== Proteome of human kidney biopsies taken before and during normothermic machine perfusion (rows 1–397 of 3178) ==

Core needle biopsies were taken from human kidneys that had been retrieved for transplantation but judged unsuitable, at the start of back-table preparation and at intervals over up to 24 hours of normothermic machine perfusion. During perfusion the urine the kidney produced was either recirculated into the perfusate or replaced with fluid. Normothermic perfusion keeps the organ warm and metabolically active outside the body and is studied as a way to assess and recondition donor kidneys. This page pools every biopsy, including kidneys from donors after brain death and after circulatory death.

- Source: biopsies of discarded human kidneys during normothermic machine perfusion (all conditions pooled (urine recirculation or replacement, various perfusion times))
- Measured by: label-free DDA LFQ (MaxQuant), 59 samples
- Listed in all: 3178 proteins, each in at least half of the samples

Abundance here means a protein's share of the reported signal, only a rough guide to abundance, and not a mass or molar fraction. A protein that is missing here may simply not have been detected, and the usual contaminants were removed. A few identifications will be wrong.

Albumin (ALB): 14%; Hemoglobin subunit beta (HBB): 9%; ATP synthase F(1) complex subunit beta, mitochondrial (ATP5F1B): 1.4%; Glyceraldehyde-3-phosphate dehydrogenase (GAPDH): 1.4%; Alpha-enolase (ENO1): 1.3%; Fructose-bisphosphate aldolase B (ALDOB): 1.2%; L-lactate dehydrogenase B chain (LDHB): 1.2%; Histone H4 (H4C1): 1%; Hemoglobin subunit alpha (HBA1): 0.95%; Methylmalonate-semialdehyde/malonate-semialdehyde dehydrogenase [acylating], mitochondrial (ALDH6A1): 0.89%; 60 kDa heat shock protein, mitochondrial (HSPD1): 0.89%; Isocitrate dehydrogenase [NADP], mitochondrial (IDH2): 0.78%; Sodium/potassium-transporting ATPase subunit alpha-1 (ATP1A1): 0.78%; Acetyl-CoA acetyltransferase, mitochondrial (ACAT1): 0.73%; Triosephosphate isomerase (TPI1): 0.71%; Glycine amidinotransferase, mitochondrial (GATM): 0.64%; Vimentin (VIM): 0.6%; Myosin-9 (MYH9): 0.59%; Phosphatidylethanolamine-binding protein 1 (PEBP1): 0.55%; Aminoacylase-1 (ACY1): 0.53%; Phosphoglycerate kinase 1 (PGK1): 0.53%; Aconitate hydratase, mitochondrial (ACO2): 0.53%; Argininosuccinate synthase (ASS1): 0.51%; Malate dehydrogenase, mitochondrial (MDH2): 0.5%; Basement membrane-specific heparan sulfate proteoglycan core protein (HSPG2): 0.48%; Aminopeptidase N (ANPEP): 0.44%.
Delta-1-pyrroline-5-carboxylate dehydrogenase, mitochondrial (ALDH4A1): 0.43%; Peptidyl-prolyl cis-trans isomerase A (PPIA): 0.42%; Betaine--homocysteine S-methyltransferase 1 (BHMT): 0.41%; Low-density lipoprotein receptor-related protein 2 (LRP2): 0.4%; Trifunctional enzyme subunit alpha, mitochondrial (HADHA): 0.38%; Cytosolic non-specific dipeptidase (CNDP2): 0.37%; Heat shock protein beta-1 (HSPB1): 0.36%; 3-ketoacyl-CoA thiolase, mitochondrial (ACAA2): 0.36%; Sodium/potassium-transporting ATPase subunit beta-1 (ATP1B1): 0.36%; Annexin A2 (ANXA2/ANXA2P2): 0.36%; Endoplasmin (HSP90B1): 0.35%; Non-selective voltage-gated ion channel VDAC1 (VDAC1): 0.35%; Quinone oxidoreductase (CRYZ): 0.35%; L-lactate dehydrogenase A chain (LDHA): 0.35%; Clathrin heavy chain 1 (CLTC): 0.35%; Endoplasmic reticulum chaperone BiP (HSPA5): 0.33%; Carbonic anhydrase 2 (CA2): 0.32%; Enoyl-CoA hydratase, mitochondrial (ECHS1): 0.32%; Aldehyde dehydrogenase, mitochondrial (ALDH2): 0.31%; Aspartate aminotransferase, mitochondrial (GOT2): 0.29%; Stress-70 protein, mitochondrial (HSPA9): 0.28%; Peroxiredoxin-1 (PRDX1): 0.28%; Thioredoxin-dependent peroxide reductase, mitochondrial (PRDX3): 0.28%; Annexin A5 (ANXA5): 0.28%; Medium-chain specific acyl-CoA dehydrogenase, mitochondrial (ACADM): 0.27%; Peroxiredoxin-2 (PRDX2): 0.27%.
Succinate--CoA ligase [GDP-forming] subunit beta, mitochondrial (SUCLG2): 0.27%; Aldehyde dehydrogenase 1A1 (ALDH1A1): 0.27%; Fructose-bisphosphate aldolase A (ALDOA): 0.26%; Collagen alpha-1(XVIII) chain (COL18A1): 0.26%; Keratin, type II cytoskeletal 8 (KRT8): 0.26%; Neuroblast differentiation-associated protein AHNAK (AHNAK): 0.25%; Solute carrier family 25 member 3 (SLC25A3): 0.24%; Glutamate dehydrogenase 1, mitochondrial (GLUD1): 0.24%; Apoptosis-inducing factor 1, mitochondrial (AIFM1): 0.23%; Elongation factor 1-alpha 1 (EEF1A1/EEF1A1P5): 0.23%; Hemoglobin subunit delta (HBD): 0.23%; Aldo-keto reductase family 1 member A1 (AKR1A1): 0.22%; Alpha-aminoadipic semialdehyde dehydrogenase (ALDH7A1): 0.22%; Heat shock 70 kDa protein 1B (HSPA1B/HSPA1A): 0.21%; Non-selective voltage-gated ion channel VDAC2 (VDAC2): 0.21%; General transcription factor II-I (GTF2I): 0.21%; Cytochrome b-c1 complex subunit 1, mitochondrial (UQCRC1): 0.21%; Succinate dehydrogenase [ubiquinone] flavoprotein subunit, mitochondrial (SDHA): 0.21%; Alpha-actinin-4 (ACTN4): 0.21%; Trifunctional enzyme subunit beta, mitochondrial (HADHB): 0.21%; 2,4-dienoyl-CoA reductase [(3E)-enoyl-CoA-producing], mitochondrial (DECR1): 0.2%; Heat shock protein HSP 90-alpha (HSP90AA1): 0.2%; Protein disulfide-isomerase (P4HB): 0.2%; Talin-1 (TLN1): 0.2%; Cytochrome b-c1 complex subunit 2, mitochondrial (UQCRC2): 0.2%; Ubiquitin-ribosomal protein eS31 fusion protein (RPS27A): 0.2%.
Peroxiredoxin-6 (PRDX6): 0.2%; Vinculin (VCL): 0.19%; Cathepsin D (CTSD): 0.19%; Catalase (CAT): 0.19%; Transgelin (TAGLN): 0.19%; Fructose-1,6-bisphosphatase 1 (FBP1): 0.19%; Glucose-6-phosphate isomerase (GPI): 0.19%; Superoxide dismutase [Mn], mitochondrial (SOD2): 0.19%; Serine hydroxymethyltransferase, cytosolic (SHMT1): 0.19%; Elongation factor Tu, mitochondrial (TUFM): 0.19%; Aspartate aminotransferase, cytoplasmic (GOT1): 0.19%; Glutathione S-transferase P (GSTP1): 0.19%; Calreticulin (CALR): 0.18%; Malate dehydrogenase, cytoplasmic (MDH1): 0.18%; Cytochrome c oxidase subunit 2 (MT-CO2): 0.18%; Moesin (MSN): 0.18%; Delta(3,5)-Delta(2,4)-dienoyl-CoA isomerase, mitochondrial (ECH1): 0.18%; Elongation factor 2 (EEF2): 0.18%; Keratin, type I cytoskeletal 18 (KRT18): 0.18%; Electron transfer flavoprotein subunit beta (ETFB): 0.18%; ADP/ATP translocase 2 (SLC25A5): 0.18%; Cytochrome c oxidase subunit 4 isoform 1, mitochondrial (COX4I1): 0.18%; NADH-ubiquinone oxidoreductase 75 kDa subunit, mitochondrial (NDUFS1): 0.17%; ATP synthase F(1) complex subunit gamma, mitochondrial (ATP5F1C): 0.17%; 4-aminobutyrate aminotransferase, mitochondrial (ABAT): 0.17%; Pyruvate carboxylase, mitochondrial (PC): 0.16%.
Hydroxyacyl-coenzyme A dehydrogenase, mitochondrial (HADH): 0.16%; 4-trimethylaminobutyraldehyde dehydrogenase (ALDH9A1): 0.16%; Leucine-rich PPR motif-containing protein, mitochondrial (LRPPRC): 0.16%; Glycine N-acyltransferase (GLYAT): 0.16%; Phosphoenolpyruvate carboxykinase [GTP], mitochondrial (PCK2): 0.16%; Guanidino acid hydrolase, mitochondrial (AGMAT): 0.16%; Electron transfer flavoprotein subunit alpha, mitochondrial (ETFA): 0.16%; Dihydrolipoyl dehydrogenase, mitochondrial (DLD): 0.16%; Ubiquitin-like modifier-activating enzyme 1 (UBA1): 0.16%; Heat shock protein HSP 90-beta (HSP90AB1): 0.16%; Cubilin (CUBN): 0.16%, seen in 58 of 59; Prohibitin-2 (PHB2): 0.16%; Glycerol-3-phosphate dehydrogenase [NAD(+)], cytoplasmic (GPD1): 0.16%; ATP synthase peripheral stalk subunit b, mitochondrial (ATP5PB): 0.16%; Amine oxidase [flavin-containing] B (MAOB): 0.15%; ATP synthase peripheral stalk subunit OSCP, mitochondrial (ATP5PO): 0.15%; Ezrin (EZR): 0.15%; Cytoplasmic aconitate hydratase (ACO1): 0.15%; Calmodulin (CALM2): 0.15%; Titin (TTN): 0.15%, seen in 57 of 59; Adenosylhomocysteinase (AHCY): 0.15%; Carbonyl reductase [NADPH] 1 (CBR1): 0.15%; Collagen alpha-1(VI) chain (COL6A1): 0.14%; Transketolase (TKT): 0.14%; Alpha-crystallin B chain (CRYAB): 0.14%; Cadherin-16 (CDH16): 0.14%.
Methanethiol oxidase (SELENBP1): 0.14%; Carbonic anhydrase 1 (CA1): 0.14%; L-xylulose reductase (DCXR): 0.14%; Lambda-crystallin homolog (CRYL1): 0.14%; Cytoplasmic dynein 1 heavy chain 1 (DYNC1H1): 0.14%; Biglycan (BGN): 0.14%; Very long-chain specific acyl-CoA dehydrogenase, mitochondrial (ACADVL): 0.14%; 14-3-3 protein epsilon (YWHAE): 0.14%; Transitional endoplasmic reticulum ATPase (VCP): 0.14%; Prohibitin 1 (PHB1): 0.13%; Adenylate kinase 4, mitochondrial (AK4): 0.13%; Ester hydrolase C11orf54 (C11orf54): 0.13%; Heterogeneous nuclear ribonucleoproteins A2/B1 (HNRNPA2B1): 0.13%; Collagen alpha-1(XIV) chain (COL14A1): 0.13%; 14-3-3 protein zeta/delta (YWHAZ): 0.13%; V-type proton ATPase catalytic subunit A (ATP6V1A): 0.13%; Lumican (LUM): 0.13%; Cytosolic 10-formyltetrahydrofolate dehydrogenase (ALDH1L1): 0.13%; Triokinase/FMN cyclase (TKFC): 0.13%; Adenylate kinase 2, mitochondrial (AK2): 0.13%; Creatine kinase B-type (CKB): 0.13%; Fumarate hydratase, mitochondrial (FH): 0.13%; Protein disulfide-isomerase A3 (PDIA3): 0.13%; Na(+)/H(+) exchange regulatory cofactor NHE-RF1 (NHERF1): 0.12%; Na(+)/H(+) exchange regulatory cofactor NHE-RF3 (PDZK1/PDZK1P1): 0.12%; WD repeat-containing protein 1 (WDR1): 0.12%.
Succinate--CoA ligase [ADP/GDP-forming] subunit alpha, mitochondrial (SUCLG1): 0.12%; 2-oxoglutarate dehydrogenase complex component E1 (OGDH): 0.11%; Amine oxidase [flavin-containing] A (MAOA): 0.11%; Cytochrome b5 (CYB5A): 0.11%; Citrate synthase, mitochondrial (CS): 0.11%; Superoxide dismutase [Cu-Zn] (SOD1): 0.11%; Glyoxylate reductase/hydroxypyruvate reductase (GRHPR): 0.11%; Carboxymethylenebutenolidase homolog (CMBL): 0.11%; Glutathione S-transferase Mu 3 (GSTM3): 0.11%; Aldehyde dehydrogenase X, mitochondrial (ALDH1B1): 0.11%; Collagen alpha-2(IV) chain (COL4A2): 0.11%; Aromatic-L-amino-acid decarboxylase (DDC): 0.11%; Dihydrolipoyllysine-residue succinyltransferase component of 2-oxoglutarate dehydrogenase complex, mitochondrial (DLST): 0.11%; Propionyl-CoA carboxylase beta chain, mitochondrial (PCCB): 0.1%; Sorbitol dehydrogenase (SORD): 0.1%; Succinate dehydrogenase [ubiquinone] iron-sulfur subunit, mitochondrial (SDHB): 0.1%; Heat shock cognate 71 kDa protein (HSPA8): 0.1%; Cytosol aminopeptidase (LAP3): 0.1%; Parkinson disease protein 7 (PARK7): 0.1%; Transaldolase (TALDO1): 0.1%; Haptoglobin (HP): 0.1%; Phosphoglycerate mutase 1 (PGAM1): 0.1%; Aldo-keto reductase family 1 member B1 (AKR1B1): 0.1%; Uromodulin (UMOD): 0.1%; Prolargin (PRELP): 0.099%; Thiosulfate sulfurtransferase (TST): 0.098%.
Short/branched chain specific acyl-CoA dehydrogenase, mitochondrial (ACADSB): 0.098%; Purine nucleoside phosphorylase (PNP): 0.098%; 3-hydroxyacyl-CoA dehydrogenase type-2 (HSD17B10): 0.096%; Isocitrate dehydrogenase [NADP] cytoplasmic (IDH1): 0.096%; Neprilysin (MME): 0.095%; Serotransferrin (TF): 0.095%; 10 kDa heat shock protein, mitochondrial (HSPE1): 0.093%; Succinate--CoA ligase [ADP-forming] subunit beta, mitochondrial (SUCLA2): 0.093%; Mitochondrial 2-oxoglutarate/malate carrier protein (SLC25A11): 0.092%; Dimethylglycine dehydrogenase, mitochondrial (DMGDH): 0.092%; 3-hydroxyisobutyrate dehydrogenase, mitochondrial (HIBADH): 0.09%; Peroxiredoxin-5, mitochondrial (PRDX5): 0.09%; Fatty acid-binding protein, liver (FABP1/PRDM10): 0.09%, seen in 58 of 59; Pyruvate dehydrogenase E1 component subunit alpha, somatic form, mitochondrial (PDHA1): 0.088%; Prostaglandin reductase 1 (PTGR1): 0.088%; Profilin-1 (PFN1): 0.088%; Chloride intracellular channel protein 4 (CLIC4): 0.088%; Calbindin (CALB1): 0.088%; Dipeptidyl peptidase 4 (DPP4): 0.087%; Dipeptidase 1 (DPEP1): 0.086%; Tenascin (TNC): 0.086%; 3-ketoacyl-CoA thiolase, peroxisomal (ACAA1): 0.085%; Ras GTPase-activating-like protein IQGAP1 (IQGAP1): 0.083%; Methylcrotonoyl-CoA carboxylase beta chain, mitochondrial (MCCC2): 0.082%; Annexin A6 (ANXA6): 0.08%; Chloride intracellular channel protein 1 (CLIC1): 0.08%.
Protein disulfide-isomerase A6 (PDIA6): 0.08%; Rab GDP dissociation inhibitor beta (GDI2): 0.079%; Cofilin-1 (CFL1): 0.079%; Glutathione hydrolase 1 proenzyme (GGT1/GGT3P): 0.078%; Immunoglobulin heavy constant gamma 1 (IGHG1): 0.077%; Phenazine biosynthesis-like domain-containing protein (PBLD): 0.077%; Agrin (AGRN): 0.077%; NADH-cytochrome b5 reductase 3 (CYB5R3): 0.077%; 3-hydroxyisobutyryl-CoA hydrolase, mitochondrial (HIBCH): 0.076%; ADP/ATP translocase 1 (SLC25A4): 0.075%; 2-iminobutanoate/2-iminopropanoate deaminase (RIDA): 0.074%; Protein S100-A6 (S100A6): 0.074%; Phosphoenolpyruvate carboxykinase, cytosolic [GTP] (PCK1): 0.074%; Gamma-butyrobetaine dioxygenase (BBOX1): 0.074%; Ribonuclease inhibitor (RNH1): 0.074%; Pyruvate dehydrogenase E1 component subunit beta, mitochondrial (PDHB): 0.073%; ATP synthase peripheral stalk subunit d, mitochondrial (ATP5PD): 0.073%; Alcohol dehydrogenase class-3 (ADH5): 0.072%; Major vault protein (MVP): 0.071%; ATP-dependent 6-phosphofructokinase, liver type (PFKL): 0.07%; Glutathione peroxidase 3 (GPX3): 0.07%; Peptidyl-prolyl cis-trans isomerase B (PPIB): 0.069%; Fatty acid-binding protein, heart (FABP3): 0.069%; Rho GDP-dissociation inhibitor 1 (ARHGDIA): 0.068%; Cytochrome c (CYCS): 0.068%; Laminin subunit alpha-5 (LAMA5): 0.067%.
Tubulointerstitial nephritis antigen-like (TINAGL1): 0.067%; Xaa-Pro dipeptidase (PEPD): 0.067%; T-complex protein 1 subunit theta (CCT8): 0.067%; Epoxide hydrolase 1 (EPHX1): 0.066%; Glutathione reductase, mitochondrial (GSR): 0.065%; Enoyl-CoA delta isomerase 1, mitochondrial (ECI1): 0.065%; Propionyl-CoA carboxylase alpha chain, mitochondrial (PCCA): 0.065%; C-1-tetrahydrofolate synthase, cytoplasmic (MTHFD1): 0.065%; Elongation factor 1-gamma (EEF1G): 0.065%; Non-selective voltage-gated ion channel VDAC3 (VDAC3): 0.064%; Cytochrome c1, heme protein, mitochondrial (CYC1): 0.063%; Integrin beta-1 (ITGB1): 0.063%; Macrophage migration inhibitory factor (MIF): 0.063%; T-complex protein 1 subunit gamma (CCT3): 0.063%; Amino acid transporter heavy chain SLC3A2 (SLC3A2): 0.062%; Transgelin-2 (TAGLN2): 0.062%; Phosphoglucomutase-1 (PGM1): 0.061%; Bifunctional epoxide hydrolase 2 (EPHX2): 0.061%; Ras-related protein Rab-7a (RAB7A): 0.061%; Acyl-coenzyme A synthetase ACSM2B, mitochondrial (ACSM2B): 0.061%, seen in 58 of 59; Mitochondrial amidoxime reducing component 2 (MTARC2): 0.06%; NADH dehydrogenase [ubiquinone] iron-sulfur protein 2, mitochondrial (NDUFS2): 0.06%; Formimidoyltransferase-cyclodeaminase (FTCD): 0.059%; Decorin (DCN): 0.059%; Cytochrome c oxidase subunit 6C (COX6C): 0.059%; T-complex protein 1 subunit alpha (TCP1): 0.058%.
NADH dehydrogenase [ubiquinone] 1 alpha subcomplex subunit 9, mitochondrial (NDUFA9): 0.057%; Putative protein-lysine deacylase ABHD14B (ABHD14B): 0.057%; Small ribosomal subunit protein uS2 (RPSA): 0.057%; NADH dehydrogenase [ubiquinone] iron-sulfur protein 3, mitochondrial (NDUFS3): 0.056%; Nidogen-1 (NID1): 0.056%; T-complex protein 1 subunit beta (CCT2): 0.056%; ATP synthase F(0) complex subunit g, mitochondrial (ATP5MG): 0.056%; Cytochrome c oxidase subunit NDUFA4 (NDUFA4): 0.056%; All-trans-retinol dehydrogenase [NAD(+)] ADH1B (ADH1B): 0.056%; Glutathione S-transferase omega-1 (GSTO1): 0.055%; Glutathione S-transferase kappa 1 (GSTK1): 0.055%; Alpha-1-antichymotrypsin (SERPINA3): 0.055%; Programmed cell death 6-interacting protein (PDCD6IP): 0.055%; Immunoglobulin kappa constant (IGKC): 0.055%; Complement C3 (C3): 0.055%; Thioredoxin (TXN): 0.054%; NAD(P) transhydrogenase, mitochondrial (NNT): 0.054%; Amine oxidase [copper-containing] 3 (AOC3): 0.054%; Choline dehydrogenase, mitochondrial (CHDH): 0.054%; Cysteine and glycine-rich protein 1 (CSRP1): 0.054%; Dihydrolipoyllysine-residue acetyltransferase component of pyruvate dehydrogenase complex, mitochondrial (DLAT): 0.054%; Glutathione hydrolase 5 proenzyme (GGT5): 0.053%; Cytochrome c oxidase subunit 5A, mitochondrial (COX5A): 0.053%; Sideroflexin-1 (SFXN1): 0.053%; Protein-glutamine gamma-glutamyltransferase 2 (TGM2): 0.053%; Peroxisomal multifunctional enzyme type 2 (HSD17B4): 0.053%.
Puromycin-sensitive aminopeptidase (NPEPPS): 0.053%; Glutathione S-transferase A1 (GSTA1): 0.053%; Dolichyl-diphosphooligosaccharide--protein glycosyltransferase subunit 1 (RPN1): 0.052%; Solute carrier family 12 member 1 (SLC12A1): 0.052%; Electron transfer flavoprotein-ubiquinone oxidoreductase, mitochondrial (ETFDH): 0.052%; Hydroxysteroid dehydrogenase-like protein 2 (HSDL2): 0.052%; Annexin A7 (ANXA7): 0.052%; Galectin-1 (LGALS1): 0.051%; Proteasome activator complex subunit 1 (PSME1): 0.051%; Poly(rC)-binding protein 1 (PCBP1): 0.05%; Calnexin (CANX): 0.05%; T-complex protein 1 subunit delta (CCT4): 0.05%; Catenin alpha-1 (CTNNA1): 0.05%; ADP-ribosylation factor 1 (ARF1/ARF3): 0.05%; V-type proton ATPase subunit B, brain isoform (ATP6V1B2): 0.05%; Collagen alpha-1(IV) chain (COL4A1): 0.05%; Actin-related protein 3 (ACTR3): 0.049%; Clusterin (CLU): 0.049%; Beta-actin-like protein 2 (ACTBL2): 0.049%, seen in 36 of 59; Acyl-coenzyme A synthetase ACSM2A, mitochondrial (ACSM2A): 0.049%, seen in 57 of 59; Inorganic pyrophosphatase 2, mitochondrial (PPA2): 0.049%; Transforming growth factor-beta-induced protein ig-h3 (TGFBI): 0.049%; Apolipoprotein E (APOE): 0.049%; Lon protease homolog, mitochondrial (LONP1): 0.049%; Enoyl-CoA delta isomerase 2 (ECI2): 0.048%; Pyruvate kinase PKM (PKM): 0.048%.
Electrogenic aspartate/glutamate antiporter SLC25A13, mitochondrial (SLC25A13): 0.048%; Dehydrogenase/reductase SDR family member 4 (DHRS4): 0.048%; Small ribosomal subunit protein uS3 (RPS3): 0.048%; Omega-amidase NIT2 (NIT2): 0.048%; CD59 glycoprotein (CD59): 0.048%; Ferritin light chain (FTL): 0.048%; Protein disulfide-isomerase A4 (PDIA4): 0.048%; Dihydropteridine reductase (QDPR): 0.047%; D-3-phosphoglycerate dehydrogenase (PHGDH): 0.047%; GTP:AMP phosphotransferase AK3, mitochondrial (AK3): 0.047%; Collagen alpha-1(XII) chain (COL12A1): 0.047%; X-ray repair cross-complementing protein 6 (XRCC6): 0.047%; Band 3 anion transport protein (SLC4A1): 0.047%; Hexokinase-1 (HK1): 0.047%; Succinyl-CoA:3-ketoacid coenzyme A transferase 1, mitochondrial (OXCT1): 0.047%; Annexin A11 (ANXA11): 0.047%; Cytochrome b-c1 complex subunit Rieske, mitochondrial (UQCRFS1/UQCRFS1P1): 0.046%; Exportin-2 (CSE1L): 0.046%; Ras-related protein Rab-14 (RAB14): 0.046%; NADH dehydrogenase [ubiquinone] flavoprotein 1, mitochondrial (NDUFV1): 0.045%; Serine hydroxymethyltransferase, mitochondrial (SHMT2): 0.045%; Phosphoserine aminotransferase (PSAT1): 0.045%; Tubulin beta chain (TUBB): 0.045%; Unconventional myosin-Ic (MYO1C): 0.045%; Ferrochelatase, mitochondrial (FECH): 0.044%; Aquaporin-1 (AQP1): 0.044%.
11-beta-hydroxysteroid dehydrogenase type 2 (HSD11B2): 0.044%; Vitronectin (VTN): 0.044%; Serpin B6 (SERPINB6): 0.044%; Laminin subunit gamma-1 (LAMC1): 0.044%; Hydroxymethylglutaryl-CoA lyase, mitochondrial (HMGCL): 0.044%; Serine hydrolase BPHL (BPHL): 0.044%; T-complex protein 1 subunit zeta (CCT6A): 0.044%; CDGSH iron-sulfur domain-containing protein 1 (CISD1): 0.043%; ATP-dependent RNA helicase A (DHX9): 0.043%; Methylcrotonoyl-CoA carboxylase subunit alpha, mitochondrial (MCCC1): 0.043%; Histone H2B type 1-L (H2BC13/H2BC14/H2BC15/…): 0.043%, seen in 55 of 59; Coactosin-like protein (COTL1): 0.043%; Hemopexin (HPX): 0.042%; X-ray repair cross-complementing protein 5 (XRCC5): 0.042%; D-dopachrome decarboxylase (DDT/DDTL): 0.042%; 6-phosphogluconate dehydrogenase, decarboxylating (PGD): 0.042%; S-formylglutathione hydrolase (ESD): 0.042%; GTP-binding nuclear protein Ran (RAN): 0.042%; Nucleoside diphosphate kinase B (NME2): 0.042%; Calpain-1 catalytic subunit (CAPN1): 0.042%; Dihydropyrimidinase (DPYS): 0.042%; Gamma-glutamyl hydrolase (GGH): 0.041%; Homogentisate 1,2-dioxygenase (HGD): 0.041%; T-complex protein 1 subunit eta (CCT7): 0.041%; Synaptic vesicle membrane protein VAT-1 homolog (VAT1): 0.041%; Thiol S-methyltransferase TMT1A (TMT1A): 0.04%.
Nicotinate-nucleotide pyrophosphorylase [carboxylating] (QPRT): 0.04%; Cullin-associated NEDD8-dissociated protein 1 (CAND1): 0.04%; Coatomer subunit alpha (COPA): 0.04%; Aldo-keto reductase family 7 member A3 (AKR7A3): 0.04%; F-actin-capping protein subunit beta (CAPZB): 0.039%; Ferritin heavy chain (FTH1): 0.039%, seen in 57 of 59; Heat shock 70 kDa protein 4 (HSPA4): 0.039%; Electrogenic sodium bicarbonate cotransporter 1 (SLC4A4): 0.039%, seen in 57 of 59; Isovaleryl-CoA dehydrogenase, mitochondrial (IVD): 0.039%; Dolichyl-diphosphooligosaccharide--protein glycosyltransferase 48 kDa subunit (DDOST): 0.039%; Ribosyldihydronicotinamide dehydrogenase [quinone] (NQO2): 0.038%; Heat shock protein 75 kDa, mitochondrial (TRAP1): 0.038%; Basal cell adhesion molecule (BCAM): 0.038%; Palmitoyl-protein thioesterase ABHD10, mitochondrial (ABHD10): 0.038%; Cathepsin B (CTSB): 0.038%; Isoleucine--tRNA ligase, mitochondrial (IARS2): 0.038%; Short-chain specific acyl-CoA dehydrogenase, mitochondrial (ACADS): 0.038%; Hsc70-interacting protein (ST13/ST13P5/ST13P4): 0.038%; Sulfide:quinone oxidoreductase, mitochondrial (SQOR): 0.038%; Heat shock 70 kDa protein 6 (HSPA6): 0.038%, seen in 51 of 59; Glutathione S-transferase 3, mitochondrial (MGST3): 0.038%; Maltase-glucoamylase (MGAM): 0.037%; Apolipoprotein A-I (APOA1): 0.037%; Large ribosomal subunit protein uL10 (RPLP0): 0.037%; Glucosidase 2 subunit beta (PRKCSH): 0.037%; Proteasome subunit alpha type-7 (PSMA7): 0.037%.
B-cell receptor-associated protein 31 (BCAP31): 0.037%; Glutamyl aminopeptidase (ENPEP): 0.037%; Isocitrate dehydrogenase [NAD] subunit alpha, mitochondrial (IDH3A): 0.037%; 2',3'-cyclic-nucleotide 3'-phosphodiesterase (CNP): 0.037%; Protein NipSnap homolog 1 (NIPSNAP1): 0.037%; Asporin (ASPN): 0.036%; UDP-glucuronosyltransferase 1A9 (UGT1A9/UGT1A8): 0.036%, seen in 58 of 59.

Albumin and haemoglobin lead the list, which reflects blood and perfusion fluid held in the tissue rather than kidney cell content. Below them the list includes many proximal tubule proteins, such as the endocytic receptor megalin (LRP2), aldolase B, glycine amidinotransferase, betaine-homocysteine methyltransferase and aminopeptidase N. Many mitochondrial enzymes of fatty acid oxidation, the TCA cycle and amino acid breakdown are also present. The 59 biopsies are repeated samplings at several time points from 19 kidneys, not independent donors.